Aspartate beta-hydroxylase domain-containing protein 1 (Asphd1) in Mus musculus [Q2TA57]

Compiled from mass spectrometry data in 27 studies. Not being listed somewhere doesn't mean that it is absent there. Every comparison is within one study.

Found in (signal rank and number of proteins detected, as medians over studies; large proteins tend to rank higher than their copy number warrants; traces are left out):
• primary neurons	rank 700 of 9200 (1 study)
• hippocampus	rank 3400 of 6600 (3 studies, 3200 to 4400)
• dentate gyrus	rank 2900 of 4700 (1 study)
• cerebral cortex	rank 3800 of 6800 (4 studies, 3200 to 4400)
• brain	rank 3800 of 6600 (9 studies, middle half 3500 to 4900)
• prefrontal cortex	rank 3900 of 6300 (2 studies, 3500 to 4300)
• cortical neurons	rank 5500 of 8600 (1 study)

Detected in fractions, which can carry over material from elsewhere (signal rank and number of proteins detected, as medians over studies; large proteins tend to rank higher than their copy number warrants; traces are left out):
• cerebral cortex, synaptosomes	rank 2400 of 8100 (1 study)

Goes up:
• brain of C57BL/6J mice; 4 weeks vs 1 week of age: 3.2× (n=9)
• in vitro activated cytotoxic T lymphocytes from mouse, maintained in IL-2; Usp30 knockout vs wild type, both restimulated with anti-CD3 for 4.5 h: 1.7× (n=4)
• hippocampus of mice; Nrf2 knockout vs wild type: 1.9× (n=6)

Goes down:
• hippocampus of 10-week-old male mice; CMTR1 conditional knockout (Emx1-Cre) vs wild type: 1.4× (n=4)

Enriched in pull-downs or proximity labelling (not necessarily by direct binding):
• streptavidin pull-downs of biotinylated proteins from mouse cortical neurons; PSD95 turboID vs no turboID: quantified only in PSD95 turboID (n=2)
• biotin-phenol proximity-labeled streptavidin pull-downs from AAV-infected primary mouse cortical neurons; APEX2-CDK3 proximity labeling vs control AAV: quantified only in APEX2-CDK3 (n=3)